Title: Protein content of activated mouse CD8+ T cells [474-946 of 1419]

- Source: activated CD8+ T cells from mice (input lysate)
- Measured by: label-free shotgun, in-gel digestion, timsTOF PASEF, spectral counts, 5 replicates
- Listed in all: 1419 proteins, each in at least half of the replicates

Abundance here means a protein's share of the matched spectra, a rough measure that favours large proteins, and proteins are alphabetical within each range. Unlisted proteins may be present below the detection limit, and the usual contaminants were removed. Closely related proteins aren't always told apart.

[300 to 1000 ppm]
symbol	accession	protein
Acaa2	Q8BWT1	3-ketoacyl-CoA thiolase, mitochondrial
Acad9	Q8JZN5	Complex I assembly factor ACAD9, mitochondrial
Acadl	P51174	Long-chain specific acyl-CoA dehydrogenase, mitochondrial
Acads	Q07417	Short-chain specific acyl-CoA dehydrogenase, mitochondrial
Acot9	Q9R0X4	Acyl-coenzyme A thioesterase 9, mitochondrial
Afg3l2	Q8JZQ2	Mitochondrial inner membrane m-AAA protease component AFG3L2
Ahsa1	Q8BK64	Activator of 90 kDa heat shock protein ATPase homolog 1
Aifm1	Q9Z0X1	Apoptosis-inducing factor 1, mitochondrial
Aimp1	P31230	Aminoacyl tRNA synthase complex-interacting multifunctional protein 1
Akr1b1	P45376	Aldo-keto reductase family 1 member B1
Anp32a	O35381	Acidic leucine-rich nuclear phosphoprotein 32 family member A
Anp32b	Q9EST5	Acidic leucine-rich nuclear phosphoprotein 32 family member B
Anxa11	P97384	Annexin A11
Anxa5	P48036	Annexin A5
Arhgef1	Q61210	Rho guanine nucleotide exchange factor 1
Arpc2	Q9CVB6	Actin-related protein 2/3 complex subunit 2
Arpc3	Q9JM76	Actin-related protein 2/3 complex subunit 3
Atp5f1c	Q91VR2	ATP synthase F(1) complex subunit gamma, mitochondrial
Atp5pb	Q9CQQ7	ATP synthase peripheral stalk subunit b, mitochondrial
Atp5pd	Q9DCX2	ATP synthase peripheral stalk subunit d, mitochondrial
Atp6v1b2	P62814	V-type proton ATPase subunit B, brain isoform
Bax	Q07813	Apoptosis regulator BAX
Bdh1	Q80XN0	D-beta-hydroxybutyrate dehydrogenase, mitochondrial
Bzw1	Q9CQC6	eIF5-mimic protein 2
Bzw2	Q91VK1	eIF5-mimic protein 1
Canx	P35564	Calnexin
Capn1	O35350	Calpain-1 catalytic subunit
Capza1	P47753	F-actin-capping protein subunit alpha-1
Cd5	P13379	T-cell surface glycoprotein CD5
Cdk1	P11440	Cyclin-dependent kinase 1
Chmp4b	Q9D8B3	Charged multivesicular body protein 4b
Clic4	Q9QYB1	Chloride intracellular channel protein 4
Cltc	Q68FD5	Clathrin heavy chain 1
Cotl1	Q9CQI6	Coactosin-like protein
Cpne1	Q8C166	Copine-1
Csnk2a1	Q60737	Casein kinase II subunit alpha
Cstf2	Q8BIQ5	Cleavage stimulation factor subunit 2
Cth	Q8VCN5	Cystathionine gamma-lyase
Cul3	Q9JLV5	Cullin-3
Cyc1	Q9D0M3	Cytochrome c1, heme protein, mitochondrial
Cyfip2	Q5SQX6	Cytoplasmic FMR1-interacting protein 2
Ddb1	Q3U1J4	DNA damage-binding protein 1
Dek	Q7TNV0	Protein DEK
Diaph1	O08808	Protein diaphanous homolog 1
Dnaja1	P63037	DnaJ homolog subfamily A member 1
Dnajc2	P54103	DnaJ homolog subfamily C member 2
Dnajc7	Q9QYI3	DnaJ homolog subfamily C member 7
Dnajc8	Q6NZB0	DnaJ homolog subfamily C member 8
Drg2	Q9QXB9	Developmentally-regulated GTP-binding protein 2
Eif2a	Q8BJW6	Eukaryotic translation initiation factor 2A
Eif2b4	Q61749	Translation initiation factor eIF2B subunit delta
Eif2s1	Q6ZWX6	Eukaryotic translation initiation factor 2 subunit 1
Eif3h	Q91WK2	Eukaryotic translation initiation factor 3 subunit H
Eif3i	Q9QZD9	Eukaryotic translation initiation factor 3 subunit I
Eif4a3	Q91VC3	Eukaryotic initiation factor 4A-III
Eif4g1	Q6NZJ6	Eukaryotic translation initiation factor 4 gamma 1
Eif4g2	Q62448	Eukaryotic translation initiation factor 4 gamma 2
Eif4h	Q9WUK2	Eukaryotic translation initiation factor 4H
Eif5	P59325	Eukaryotic translation initiation factor 5
Eif5b	Q05D44	Eukaryotic translation initiation factor 5B
Eno3	P21550	Beta-enolase
Erp29	P57759	Endoplasmic reticulum resident protein 29
Erp44	Q9D1Q6	Endoplasmic reticulum resident protein 44
Etfa	Q99LC5	Electron transfer flavoprotein subunit alpha, mitochondrial
Etfdh	Q921G7	Electron transfer flavoprotein-ubiquinone oxidoreductase, mitochondrial
Evl	P70429	Ena/VASP-like protein
Fen1	P39749	Flap endonuclease 1
Fermt3	Q8K1B8	Fermitin family homolog 3
Fkbp3	Q62446	Peptidyl-prolyl cis-trans isomerase FKBP3
Fkbp8	O35465	Peptidyl-prolyl cis-trans isomerase FKBP8
Fnbp1	Q80TY0	Formin-binding protein 1
Fxr1	Q61584	RNA-binding protein FXR1
Gdi1	P50396	Rab GDP dissociation inhibitor alpha
Gfpt1	P47856	Glutamine--fructose-6-phosphate aminotransferase [isomerizing] 1
Gls	D3Z7P3	Glutaminase kidney isoform, mitochondrial
Gnas	P63094	Guanine nucleotide-binding protein G(s) subunit alpha isoforms short
Grb2	Q60631	Growth factor receptor-bound protein 2
Grpel1	Q99LP6	GrpE protein homolog 1, mitochondrial
Gspt1	Q8R050	Eukaryotic peptide chain release factor GTP-binding subunit ERF3A
Gtf2i	Q9ESZ8	General transcription factor II-I
Hat1	Q8BY71	Histone acetyltransferase type B catalytic subunit
Hcfc1	Q61191	Host cell factor 1
Hnrnpd	Q60668	Heterogeneous nuclear ribonucleoprotein D0
Hnrnpul1	Q8VDM6	Heterogeneous nuclear ribonucleoprotein U-like protein 1
Hprt1	P00493	Hypoxanthine-guanine phosphoribosyltransferase
Idh3a	Q9D6R2	Isocitrate dehydrogenase [NAD] subunit alpha, mitochondrial
Il16	O54824	Pro-interleukin-16
Ilf2	Q9CXY6	Interleukin enhancer-binding factor 2
Impdh1	P50096	Inosine-5'-monophosphate dehydrogenase 1
Ipo7	Q9EPL8	Importin-7
Irf4	Q64287	Interferon regulatory factor 4
Isyna1	Q9JHU9	Inositol-3-phosphate synthase 1
Kpna4	O35343	Importin subunit alpha-3
Lag3	Q61790	Lymphocyte activation gene 3 protein
Larp4	Q8BWW4	La-related protein 4
Lasp1	Q61792	LIM and SH3 domain protein 1
Letm1	Q9Z2I0	Mitochondrial proton/calcium exchanger protein
Lman1	Q9D0F3	Protein ERGIC-53
Lrrc40	Q9CRC8	Leucine-rich repeat-containing protein 40
Lrrc47	Q505F5	Leucine-rich repeat-containing protein 47
Luc7l3	Q5SUF2	Luc7-like protein 3
Mapk1	P63085	Mitogen-activated protein kinase 1
Mogs	Q80UM7	Mannosyl-oligosaccharide glucosidase
Mtco2	P00405	Cytochrome c oxidase subunit 2
Mthfd2	P18155	Bifunctional methylenetetrahydrofolate dehydrogenase/cyclohydrolase, mitochondrial
Mtrex	Q9CZU3	Exosome RNA helicase MTR4
Myl6	Q60605	Myosin light polypeptide 6
Naa25	Q8BWZ3	N-alpha-acetyltransferase 25, NatB auxiliary subunit
Nans	Q99J77	N-acetylneuraminate-9-phosphate synthase
Nsf	P46460	Vesicle-fusing ATPase
Nucb1	Q02819	Nucleobindin-1
Nup107	Q8BH74	Nuclear pore complex protein Nup107
Nup50	Q9JIH2	Nuclear pore complex protein Nup50
Ogt	Q8CGY8	UDP-N-acetylglucosamine--peptide N-acetylglucosaminyltransferase 110 kDa subunit
Oxsr1	Q6P9R2	Serine/threonine-protein kinase OSR1
P4ha1	Q60715	Prolyl 4-hydroxylase subunit alpha-1
Park7	Q99LX0	Parkinson disease protein 7 homolog
Pck2	Q8BH04	Phosphoenolpyruvate carboxykinase [GTP], mitochondrial
Pdha1	P35486	Pyruvate dehydrogenase E1 component subunit alpha, somatic form, mitochondrial
Pes1	Q9EQ61	Pescadillo homolog
Pfkl	P12382	ATP-dependent 6-phosphofructokinase, liver type
Pmpca	Q9DC61	Mitochondrial-processing peptidase subunit alpha
Pnkp	Q9JLV6	Bifunctional polynucleotide phosphatase/kinase
Pnn	O35691	Pinin
Pnp	P23492	Purine nucleoside phosphorylase
Pnpt1	Q8K1R3	Polyribonucleotide nucleotidyltransferase 1, mitochondrial
Pold2	O35654	DNA polymerase delta subunit 2
Ppa1	Q9D819	Inorganic pyrophosphatase
Ppib	P24369	Peptidyl-prolyl cis-trans isomerase B
Ppme1	Q8BVQ5	Protein phosphatase methylesterase 1
Ppp1r7	Q3UM45	Protein phosphatase 1 regulatory subunit 7
Ppp2r2a	Q6P1F6	Serine/threonine-protein phosphatase 2A 55 kDa regulatory subunit B alpha isoform
Ppp5c	Q60676	Serine/threonine-protein phosphatase 5
Prf1	P10820	Perforin-1
Prpf19	Q99KP6	Pre-mRNA-processing factor 19
Prpf40a	Q9R1C7	Pre-mRNA-processing factor 40 homolog A
Prpf6	Q91YR7	Pre-mRNA-processing factor 6
Prps2	Q9CS42	Ribose-phosphate pyrophosphokinase 2
Psma4	Q9R1P0	Proteasome subunit alpha type-4
Psma6	Q9QUM9	Proteasome subunit alpha type-6
Psmb10	O35955	Proteasome subunit beta type-10
Psmb3	Q9R1P1	Proteasome subunit beta type-3
Psmb4	P99026	Proteasome subunit beta type-4
Psmd13	Q9WVJ2	26S proteasome non-ATPase regulatory subunit 13
Psmd14	O35593	26S proteasome non-ATPase regulatory subunit 14
Psmd5	Q8BJY1	26S proteasome non-ATPase regulatory subunit 5
Psmd6	Q99JI4	26S proteasome non-ATPase regulatory subunit 6
Ptpn1	P35821	Tyrosine-protein phosphatase non-receptor type 1
Pygb	Q8CI94	Glycogen phosphorylase, brain form
Rab1a	P62821	Ras-related protein Rab-1A
Rab5c	P35278	Ras-related protein Rab-5C
Rab7a	P51150	Ras-related protein Rab-7a
Rac1	P63001	Ras-related C3 botulinum toxin substrate 1
Ranbp3	Q9CT10	Ran-binding protein 3
Rap1b	Q99JI6	Ras-related protein Rap-1b
Rbmxl1	Q91VM5	RNA binding motif protein, X-linked-like-1
Rdh11	Q9QYF1	Retinol dehydrogenase 11
Rhog	P84096	Rho-related GTP-binding protein RhoG
Rnh1	Q91VI7	Ribonuclease inhibitor
Rpa1	Q8VEE4	Replication protein A 70 kDa DNA-binding subunit
Rpl30	P62889	Large ribosomal subunit protein eL30
Rpl32	P62911	Large ribosomal subunit protein eL32
Rpl35a	O55142	Large ribosomal subunit protein eL33
Rpl36a	P83882	Large ribosomal subunit protein eL42
Rps20	P60867	Small ribosomal subunit protein uS10
Rps21	Q9CQR2	Small ribosomal subunit protein eS21
Rps23	P62267	Small ribosomal subunit protein uS12
Rps24	P62849	Small ribosomal subunit protein eS24
Rps6ka1	P18653	Ribosomal protein S6 kinase alpha-1
Rps6ka3	P18654	Ribosomal protein S6 kinase alpha-3
Sarnp	Q9D1J3	SAP domain-containing ribonucleoprotein
Sart3	Q9JLI8	Spliceosome associated factor 3, U4/U6 recycling protein
Satb1	Q60611	DNA-binding protein SATB1
Sdhb	Q9CQA3	Succinate dehydrogenase [ubiquinone] iron-sulfur subunit, mitochondrial
Septin6	Q9R1T4	Septin-6
Sf1	Q64213	Splicing factor 1
Sf3a3	Q9D554	Splicing factor 3A subunit 3
Sf3b1	Q99NB9	Splicing factor 3B subunit 1
Sfxn1	Q99JR1	Sideroflexin-1
Sh3kbp1	Q8R550	SH3 domain-containing kinase-binding protein 1
Smc4	Q8CG47	Structural maintenance of chromosomes protein 4
Snw1	Q9CSN1	SNW domain-containing protein 1
Snx1	Q9WV80	Sorting nexin-1
Snx5	Q9D8U8	Sorting nexin-5
Spr	Q64105	Sepiapterin reductase
Srp54	P14576	Signal recognition particle subunit SRP54
Srpra	Q9DBG7	Signal recognition particle receptor subunit alpha
Srprb	P47758	Signal recognition particle receptor subunit beta
Srrm2	Q8BTI8	Serine/arginine repetitive matrix protein 2
Srsf1	Q6PDM2	Serine/arginine-rich splicing factor 1
Srsf6	Q3TWW8	Serine/arginine-rich splicing factor 6
Srsf7	Q8BL97	Serine/arginine-rich splicing factor 7
Sting1	Q3TBT3	Stimulator of interferon genes protein
Stk10	O55098	Serine/threonine-protein kinase 10
Stk4	Q9JI11	Serine/threonine-protein kinase 4
Stoml2	Q99JB2	Stomatin-like protein 2, mitochondrial
Strap	Q9Z1Z2	Serine-threonine kinase receptor-associated protein
Suclg2	Q9Z2I8	Succinate--CoA ligase [GDP-forming] subunit beta, mitochondrial
Tgm2	P21981	Protein-glutamine gamma-glutamyltransferase 2
Tgtp2/Tgtp1	Q3T9E4	T-cell-specific guanine nucleotide triphosphate-binding protein 2
Thop1	Q8C1A5	Thimet oligopeptidase
Thy1	P01831	Thy-1 membrane glycoprotein
Timm44	O35857	Mitochondrial import inner membrane translocase subunit TIM44
Tomm70	Q9CZW5	Mitochondrial import receptor subunit TOM70
Tpm4	Q6IRU2	Tropomyosin alpha-4 chain
Tsr1	Q5SWD9	Pre-rRNA-processing protein TSR1 homolog
Tuba4a	P68368	Tubulin alpha-4A chain
Tubb2a	Q7TMM9	Tubulin beta-2A chain
Tubb6	Q922F4	Tubulin beta-6 chain
Txn	P10639	Thioredoxin
Txnl1	Q8CDN6	Thioredoxin-like protein 1
U2af2	P26369	Splicing factor U2AF 65 kDa subunit
Ubap2	Q91VX2	Ubiquitin-associated protein 2
Ube2l3	P68037	Ubiquitin-conjugating enzyme E2 L3
Ube2v1	Q9CZY3	Ubiquitin-conjugating enzyme E2 variant 1
Uchl5	Q9WUP7	Ubiquitin carboxyl-terminal hydrolase isozyme L5
Upf1	Q9EPU0	Regulator of nonsense transcripts 1
Uqcrc2	Q9DB77	Cytochrome b-c1 complex subunit 2, mitochondrial
Uso1	Q9Z1Z0	General vesicular transport factor p115
Vat1	Q62465	Synaptic vesicle membrane protein VAT-1 homolog
Vav1	P27870	Proto-oncogene vav
Vps35	Q9EQH3	Vacuolar protein sorting-associated protein 35
Xrn2	Q9DBR1	5'-3' exoribonuclease 2
Ybx3	Q9JKB3	Y-box-binding protein 3
Ywhag	P61982	14-3-3 protein gamma
Ywhah	P68510	14-3-3 protein eta
Ywhaq	P68254	14-3-3 protein theta
Zap70	P43404	Tyrosine-protein kinase ZAP-70
Zc3h15	Q3TIV5	Zinc finger CCCH domain-containing protein 15

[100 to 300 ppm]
gene	accession	name
Acadm	P45952	Medium-chain specific acyl-CoA dehydrogenase, mitochondrial
Acsl5	Q8JZR0	Long-chain-fatty-acid--CoA ligase 5
Actr1a	P61164	Alpha-centractin
Adpgk	Q8VDL4	ADP-dependent glucokinase
Adprh	P54923	ADP-ribosylhydrolase ARH1
Agps	Q8C0I1	Alkyldihydroxyacetonephosphate synthase, peroxisomal
Aimp2	Q8R010	Aminoacyl tRNA synthase complex-interacting multifunctional protein 2
Aldh2	P47738	Aldehyde dehydrogenase, mitochondrial
Ampd2	Q9DBT5	AMP deaminase 2
Ap1m1	P35585	AP-1 complex subunit mu-1
Ap2a1	P17426	AP-2 complex subunit alpha-1
Ap2b1	Q9DBG3	AP-2 complex subunit beta
Apbb1ip	Q8R5A3	Amyloid beta A4 precursor protein-binding family B member 1-interacting protein
Apeh	Q8R146	Acylamino-acid-releasing enzyme
Apex1	P28352	DNA repair nuclease/redox regulator APEX1
Arfgap2	Q99K28	ADP-ribosylation factor GTPase-activating protein 2
Arhgap45	Q3TBD2	Rho GTPase-activating protein 45
Arpc5	Q9CPW4	Actin-related protein 2/3 complex subunit 5
Atg3	Q9CPX6	Ubiquitin-like-conjugating enzyme ATG3
Atp1b3	P97370	Sodium/potassium-transporting ATPase subunit beta-3
B4galnt1	Q09200	Beta-1,4 N-acetylgalactosaminyltransferase 1
Bin2	D3Z6Q9	Bridging integrator 2
Blvra	Q9CY64	Biliverdin reductase A
Bub3	Q9WVA3	Mitotic checkpoint protein BUB3
Casp3	P70677	Caspase-3
Cblb	Q3TTA7	E3 ubiquitin-protein ligase CBL-B
Ccar1	Q8CH18	Cell division cycle and apoptosis regulator protein 1
Cd2	P08920	T-cell surface antigen CD2
Cd2bp2	Q9CWK3	CD2 antigen cytoplasmic tail-binding protein 2
Cd6	Q61003	T-cell differentiation antigen CD6
Celf2	Q9Z0H4	CUGBP Elav-like family member 2
Ckb	Q04447	Creatine kinase B-type
Clint1	Q99KN9	Clathrin interactor 1
Clpx	Q9JHS4	ATP-dependent clpX-like chaperone, mitochondrial
Cmpk1	Q9DBP5	UMP-CMP kinase
Cops4	O88544	COP9 signalosome complex subunit 4
Ctbp1	O88712	C-terminal-binding protein 1
Ctnnbl1	Q9CWL8	Beta-catenin-like protein 1
Cul4b	A2A432	Cullin-4B
Cycs	P62897	Cytochrome c, somatic
Dcps	Q9DAR7	m7GpppX diphosphatase
Dctn2	Q99KJ8	Dynactin subunit 2
Ddx18	Q8K363	ATP-dependent RNA helicase DDX18
Ddx19a	Q61655	ATP-dependent RNA helicase DDX19A
Ddx39b	Q9Z1N5	Spliceosome RNA helicase Ddx39b
Ddx42	Q810A7	ATP-dependent RNA helicase DDX42
Ddx56	Q9D0R4	Probable ATP-dependent RNA helicase DDX56
Ddx6	P54823	Probable ATP-dependent RNA helicase DDX6
Dhx9	O70133	ATP-dependent RNA helicase A
Dnajc9	Q91WN1	DnaJ homolog subfamily C member 9
Dnpep	Q9Z2W0	Aspartyl aminopeptidase
Dync1li1	Q8R1Q8	Cytoplasmic dynein 1 light intermediate chain 1
Efl1	Q8C0D5	Elongation factor-like GTPase 1
Eif3m	Q99JX4	Eukaryotic translation initiation factor 3 subunit M
Eif4a2	P10630	Eukaryotic initiation factor 4A-II
Eif5a	P63242	Eukaryotic translation initiation factor 5A-1
Elac2	Q80Y81	Zinc phosphodiesterase ELAC protein 2
Elavl1	P70372	ELAV-like protein 1
Elmo1	Q8BPU7	Engulfment and cell motility protein 1
Ephx1	Q9D379	Epoxide hydrolase 1
Erap1	Q9EQH2	Endoplasmic reticulum aminopeptidase 1
Fam114a2	Q8VE88	Protein FAM114A2
Fasn	P19096	Fatty acid synthase
Fkbp5	Q64378	Peptidyl-prolyl cis-trans isomerase FKBP5
Ftl1	P29391	Ferritin light chain 1
Fus	P56959	RNA-binding protein FUS
Gapvd1	Q6PAR5	GTPase-activating protein and VPS9 domain-containing protein 1
Gbp5	Q8CFB4	Guanylate-binding protein 5
Gmppb	Q8BTZ7	Mannose-1-phosphate guanylyltransferase catalytic subunit beta
Gna13	P27601	Guanine nucleotide-binding protein subunit alpha-13
Gphn	Q8BUV3	Gephyrin
Gsn	P13020	Gelsolin
H1-1	P43275	Histone H1.1
Hadhb	Q99JY0	Trifunctional enzyme subunit beta, mitochondrial
Hdac1	O09106	Histone deacetylase 1
Hdgf	P51859	Hepatoma-derived growth factor
Hip1r	Q9JKY5	Huntingtin-interacting protein 1-related protein
Hnrnph1	O35737	Heterogeneous nuclear ribonucleoprotein H
Hsd17b4	P51660	Peroxisomal multifunctional enzyme type 2
Hspa14	Q99M31	Heat shock 70 kDa protein 14
Iars2	Q8BIJ6	Isoleucine--tRNA ligase, mitochondrial
Idh2	P54071	Isocitrate dehydrogenase [NADP], mitochondrial
Idi1	P58044	Isopentenyl-diphosphate Delta-isomerase 1
Ik	Q9Z1M8	Protein Red
Il2ra	P01590	Interleukin-2 receptor subunit alpha
Ilf3	Q9Z1X4	Interleukin enhancer-binding factor 3
Ilk	O55222	Scaffold protein ILK
Ilkap	Q8R0F6	Integrin-linked kinase-associated serine/threonine phosphatase 2C
Inpp5d	Q9ES52	Phosphatidylinositol 3,4,5-trisphosphate 5-phosphatase 1
Ipo4	Q8VI75	Importin-4
Itgb1	P09055	Integrin beta-1
Klc1	O88447	Kinesin light chain 1
Larp4b	Q6A0A2	La-related protein 4B
Lgals1	P16045	Galectin-1
Lrrc59	Q922Q8	Leucine-rich repeat-containing protein 59
Lrrfip1	Q3UZ39	Leucine-rich repeat flightless-interacting protein 1
Lsm12	Q9D0R8	Protein LSM12
Lsp1	P19973	Lymphocyte-specific protein 1
Map1s	Q8C052	Microtubule-associated protein 1S
Map2k1	P31938	Dual specificity mitogen-activated protein kinase kinase 1
Mapk3	Q63844	Mitogen-activated protein kinase 3
Mavs	Q8VCF0	Mitochondrial antiviral-signaling protein
Mri1	Q9CQT1	Methylthioribose-1-phosphate isomerase
Mta2	Q9R190	Metastasis-associated protein MTA2
Mtap	Q9CQ65	S-methyl-5'-thioadenosine phosphorylase
Mtdh	Q80WJ7	Protein LYRIC
Myl12b	Q3THE2	Myosin regulatory light chain 12B
Nab2	Q61127	NGFI-A-binding protein 2
Napa	Q9DB05	Alpha-soluble NSF attachment protein
Ncbp1	Q3UYV9	Nuclear cap-binding protein subunit 1
Ndrg1	Q62433	Protein NDRG1
Ndufs7	Q9DC70	NADH dehydrogenase [ubiquinone] iron-sulfur protein 7, mitochondrial
Nelfe	P19426	Negative elongation factor E
Nipsnap1	O55125	Protein NipSnap homolog 1
Nmt1	O70310	Glycylpeptide N-tetradecanoyltransferase 1
Nop2	Q922K7	28S rRNA (cytosine-C(5))-methyltransferase
Nop56	Q9D6Z1	Nucleolar protein 56
Nub1	P54729	NEDD8 ultimate buster 1
Nup155	Q99P88	Nuclear pore complex protein Nup155
Nup54	Q8BTS4	Nuclear pore complex protein Nup54
Nup58	Q8R332	Nucleoporin p58/p45
Nup98	Q6PFD9	Nuclear pore complex protein Nup98-Nup96
Nutf2	P61971	Nuclear transport factor 2
Ola1	Q9CZ30	Obg-like ATPase 1
Pabpn1	Q8CCS6	Polyadenylate-binding protein 2
Pdcd4	Q61823	Programmed cell death protein 4
Pdhb	Q9D051	Pyruvate dehydrogenase E1 component subunit beta, mitochondrial
Pdlim1	O70400	PDZ and LIM domain protein 1
Pebp1	P70296	Phosphatidylethanolamine-binding protein 1
Pgls	Q9CQ60	6-phosphogluconolactonase
Pgp	Q8CHP8	Glycerol-3-phosphate phosphatase
Pgrmc2	Q80UU9	Membrane-associated progesterone receptor component 2
Plec	Q9QXS1	Plectin
Plekha2	Q9ERS5	Pleckstrin homology domain-containing family A member 2
Plin3	Q9DBG5	Perilipin-3
Pmpcb	Q9CXT8	Mitochondrial-processing peptidase subunit beta
Por	P37040	NADPH--cytochrome P450 reductase
Ppp1ca	P62137	Serine/threonine-protein phosphatase PP1-alpha catalytic subunit
Ppp2r1b	Q7TNP2	Serine/threonine-protein phosphatase 2A 65 kDa regulatory subunit A beta isoform
Ppp2r5c	Q60996	Serine/threonine-protein phosphatase 2A 56 kDa regulatory subunit gamma isoform
Prdx3	P20108	Thioredoxin-dependent peroxide reductase, mitochondrial
Prdx5	P99029	Peroxiredoxin-5, mitochondrial
Prdx6	O08709	Peroxiredoxin-6
Prkaca	P05132	cAMP-dependent protein kinase catalytic subunit alpha
Prkca	P20444	Protein kinase C alpha type
Prmt1	Q9JIF0	Protein arginine N-methyltransferase 1
Psmb1	O09061	Proteasome subunit beta type-1
Psmb2	Q9R1P3	Proteasome subunit beta type-2
Psmb6	Q60692	Proteasome subunit beta type-6
Psmb7	P70195	Proteasome subunit beta type-7
Psmd4	O35226	26S proteasome non-ATPase regulatory subunit 4
Psmd7	P26516	26S proteasome non-ATPase regulatory subunit 7
Psmd9	Q9CR00	26S proteasome non-ATPase regulatory subunit 9
Psmg1	Q9JK23	Proteasome assembly chaperone 1
Pspc1	Q8R326	Paraspeckle component 1
Pstpip1	P97814	Proline-serine-threonine phosphatase-interacting protein 1
Ptpn11	P35235	Tyrosine-protein phosphatase non-receptor type 11
Pura	P42669	Transcriptional activator protein Pur-alpha
Purb	O35295	Transcriptional regulator protein Pur-beta
Pycr2	Q922Q4	Pyrroline-5-carboxylate reductase 2
Qdpr	Q8BVI4	Dihydropteridine reductase
Rad23b	P54728	UV excision repair protein RAD23 homolog B
Rbbp4	Q60972	Histone-binding protein RBBP4
Rbm25	B2RY56	RNA-binding protein 25
Rbpj	P31266	Recombining binding protein suppressor of hairless
Rdx	P26043	Radixin
Rel	P15307	Proto-oncogene c-Rel
Rfc3	Q8R323	Replication factor C subunit 3
Rnpep	Q8VCT3	Aminopeptidase B
Rpia	P47968	Ribose-5-phosphate isomerase
Rps12	P63323	Small ribosomal subunit protein eS12
Rps15	P62843	Small ribosomal subunit protein uS19
Rps27	Q6ZWU9	Small ribosomal subunit protein eS27
Rps28	P62858	Small ribosomal subunit protein eS28
Rrm2	P11157	Ribonucleoside-diphosphate reductase subunit M2
Sart1	Q9Z315	U4/U6.U5 tri-snRNP-associated protein 1
Sash3	Q8K352	SAM and SH3 domain-containing protein 3
Scamp3	O35609	Secretory carrier-associated membrane protein 3
Sdad1	Q80UZ2	Protein SDA1 homolog
Sec23b	Q9D662	Protein transport protein Sec23B
Sec31a	Q3UPL0	Protein transport protein Sec31A
Sec61b	Q9CQS8	Protein transport protein Sec61 subunit beta
Sh3bgrl3	Q91VW3	SH3 domain-binding glutamic acid-rich-like protein 3
Sh3bp1	P55194	SH3 domain-binding protein 1
Slc25a11	Q9CR62	Mitochondrial 2-oxoglutarate/malate carrier protein
Slc2a3	P32037	Solute carrier family 2, facilitated glucose transporter member 3
Slc7a5	Q9Z127	Large neutral amino acids transporter small subunit 1
Snrpa	Q62189	U1 small nuclear ribonucleoprotein A
Snrpd3	P62320	Small nuclear ribonucleoprotein Sm D3
Snrpe	P62305	Small nuclear ribonucleoprotein E
Snx2	Q9CWK8	Sorting nexin-2
Snx6	Q6P8X1	Sorting nexin-6
Sod1	P08228	Superoxide dismutase [Cu-Zn]
Sod2	P09671	Superoxide dismutase [Mn], mitochondrial
Sp100	O35892	Nuclear autoantigen Sp-100
Sp110	Q8BVK9	Sp110 nuclear body protein
Srpk1	O70551	SRSF protein kinase 1
Srsf2	Q62093	Serine/arginine-rich splicing factor 2
Srsf3	P84104	Serine/arginine-rich splicing factor 3
Ssr4	Q62186	Translocon-associated protein subunit delta
Stat4	P42228	Signal transducer and activator of transcription 4
Stk39	Q9Z1W9	STE20/SPS1-related proline-alanine-rich protein kinase
Stmn1	P54227	Stathmin
Sub1	P11031	Activated RNA polymerase II transcriptional coactivator p15
Sucla2	Q9Z2I9	Succinate--CoA ligase [ADP-forming] subunit beta, mitochondrial
Sugt1	Q9CX34	Protein SGT1 homolog
Sympk	Q80X82	Symplekin
Tbc1d15	Q9CXF4	TBC1 domain family member 15
Tbcd	Q8BYA0	Tubulin-specific chaperone D
Thrap3	Q569Z6	Thyroid hormone receptor-associated protein 3
Thumpd1	Q99J36	THUMP domain-containing protein 1
Timm50	Q9D880	Mitochondrial import inner membrane translocase subunit TIM50
Tmed10	Q9D1D4	Transmembrane emp24 domain-containing protein 10
Tmed9	Q99KF1	Transmembrane emp24 domain-containing protein 9
Tomm34	Q9CYG7	Mitochondrial import receptor subunit TOM34
Tpp2	Q64514	Tripeptidyl-peptidase 2
Trmt112	Q9DCG9	Multifunctional methyltransferase subunit TRM112-like protein
Trmt2a	Q8BNV1	tRNA (uracil-5-)-methyltransferase homolog A
Tsn	Q62348	Translin
Tubb3	Q9ERD7	Tubulin beta-3 chain
Uba3	Q8C878	NEDD8-activating enzyme E1 catalytic subunit
Uba5	Q8VE47	Ubiquitin-like modifier-activating enzyme 5
Ubap2l	Q80X50	Ubiquitin-associated protein 2-like
Ube2m	P61082	NEDD8-conjugating enzyme Ubc12
Ube2n	P61089	Ubiquitin-conjugating enzyme E2 N
Ube3a	O08759	Ubiquitin-protein ligase E3A
Ubqln1	Q8R317	Ubiquilin-1
Ubxn1	Q922Y1	UBX domain-containing protein 1
Ufd1	P70362	Ubiquitin recognition factor in ER-associated degradation protein 1
Usp15	Q8R5H1	Ubiquitin carboxyl-terminal hydrolase 15
Usp39	Q3TIX9	Ubiquitin carboxyl-terminal hydrolase 39
Vbp1	P61759	Prefoldin subunit 3
Vcl	Q64727	Vinculin
Vdac3	Q60931	Non-selective voltage-gated ion channel VDAC3
Wipf1	Q8K1I7	WAS/WASL-interacting protein family member 1
Xpo5	Q924C1	Exportin-5
Xrcc5	P27641	X-ray repair cross-complementing protein 5
Yme1l1	O88967	ATP-dependent zinc metalloprotease YME1L1
Ythdf2	Q91YT7	YTH domain-containing family protein 2
Ywhab	Q9CQV8	14-3-3 protein beta/alpha
Zc3hav1	Q3UPF5	Zinc finger CCCH-type antiviral protein 1
Znf207	Q9JMD0	BUB3-interacting and GLEBS motif-containing protein ZNF207
Zpr1	Q62384	Zinc finger protein ZPR1
Zyx	Q62523	Zyxin